**Arabidopsis thaliana At2g32910, DCD (Development and Cell Death) domain protein**

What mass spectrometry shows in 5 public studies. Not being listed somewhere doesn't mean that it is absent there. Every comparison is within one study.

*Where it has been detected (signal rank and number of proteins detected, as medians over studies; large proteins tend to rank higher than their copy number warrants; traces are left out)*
- seedling; #2600 of 6300 (2 studies, 2500 to 2800)
- whole plant; #3500 of 10000 (1 study)

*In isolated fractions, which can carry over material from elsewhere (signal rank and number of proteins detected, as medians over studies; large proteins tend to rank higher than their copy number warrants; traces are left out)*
- leaf, cell wall; #410 of 2300 (1 study)

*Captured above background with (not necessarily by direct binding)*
- PININ-TurboID vs TurboID-YFP control — streptavidin pull-downs from 10-day-old Arabidopsis thaliana seedlings — quantified only in PININ-TurboID (n=3)